**nra-4 – Nicotinic receptor-associated protein 4, Caenorhabditis elegans**

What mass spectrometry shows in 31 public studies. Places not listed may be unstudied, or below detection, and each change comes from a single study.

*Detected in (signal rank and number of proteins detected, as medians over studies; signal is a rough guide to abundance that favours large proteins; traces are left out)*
• young adult [#130 of 4900 (3 studies, 130 to 470)]
• adult worm [#110 of 2100 (1 study)]
• larva [#300 of 3300 (1 study)]
• intestine [#310 of 2100 (1 study)]
• L4 larva [#410 of 3800 (2 studies, 350 to 470)]
• whole animal [#480 of 4700 (4 studies, 370 to 1100)]
• dauer larva [#490 of 3100 (1 study)]
• whole organism [#730 of 4100 (6 studies, 440 to 1100)]
• whole body [#920 of 5100 (7 studies, 540 to 1500)]
• embryo [#900 of 1900 (1 study)]
• gravid adult [#1200 of 3400 (1 study)]
• whole worm [#900 of 1400 (1 study)]
• gonad [#1500 of 2500 (1 study)]

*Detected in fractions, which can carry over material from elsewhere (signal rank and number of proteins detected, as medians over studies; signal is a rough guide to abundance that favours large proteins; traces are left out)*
• L4 larva, mitochondria [#170 of 5900 (1 study)]
• whole animal, polysomes [#250 of 2900 (1 study)]
• whole animal, insoluble fraction [#460 of 3900 (1 study)]
• whole-animal lysate, insoluble fraction [#480 of 2700 (1 study)]
• whole-animal lysate, soluble fraction [#1000 of 4000 (1 study)]

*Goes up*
• whole daf-2(e1370) mutant Caenorhabditis elegans larvae; L3 larvae (exiting dauer) vs dauer larvae: 2.1× (n=3)

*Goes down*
• single whole adult Caenorhabditis elegans worms; adult day 10 vs adult day 1: 1.9× (n=10)
• single whole adult Caenorhabditis elegans worms; adult day 5 vs adult day 1: 1.8× (n=11)
• embryo extracts of C. elegans expressing GFP-tagged SNA-2 and auxin-degron-tagged SNA-3; 5-Ph-IAA-AM (SNA-3 degron depletion) vs DMSO: 1.6× (n=2)

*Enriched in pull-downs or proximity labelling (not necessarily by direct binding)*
• TurboID proximity-labelling pull-downs from adult Caenorhabditis elegans; TurboID::PRG-1 pull-down vs TurboID::PIE-1 3'UTR control: 3.8× (n=3)
• TurboID proximity-labelling pull-downs from adult Caenorhabditis elegans; TurboID::NPP-14 pull-down vs TurboID::PIE-1 3'UTR control: 3.1× (n=3)
• streptavidin pull-downs of biotinylated proteins from whole L4/young adult Caenorhabditis elegans MP3 strain; SUTU-7::TurboID pull-down in maco-1 mutant vs SEC-61.B TurboID control: 2.6× (n=3)

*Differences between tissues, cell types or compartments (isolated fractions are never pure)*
• Caenorhabditis elegans; gonad vs intestine, single-worm tissue: 25× lower (n=6)
• Caenorhabditis elegans; gonad vs intestine, tissue pooled from five worms: 14× lower (n=4)
• Caenorhabditis elegans; gonad vs intestine: 17× lower (n=3)